Slc11a1 (Natural resistance-associated macrophage protein 1), Rattus norvegicus [P70553]

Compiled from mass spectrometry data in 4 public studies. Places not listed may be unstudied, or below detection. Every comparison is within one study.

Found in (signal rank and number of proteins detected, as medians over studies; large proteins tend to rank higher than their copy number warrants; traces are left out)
  NR8383 cells: no. 660 of 3700 (2 studies, 520 to 800)
  NR8383 macrophages: no. 520 of 1300 (1 study)

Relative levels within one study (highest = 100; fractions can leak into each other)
  microvascular fragment spheroids 100, angiotumoroids 61

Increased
  angiotumoroid (tumor cells plus microvascular fragments) vs tumor cell spheroid, in angiotumoroids of primary rat breast tumor cells co-cultured with adipose-derived microvascular fragments in low-attachment culture vs spheroids of primary rat breast tumor cells grown in low-attachment culture: quantified only in Angiotumoroid (n=4)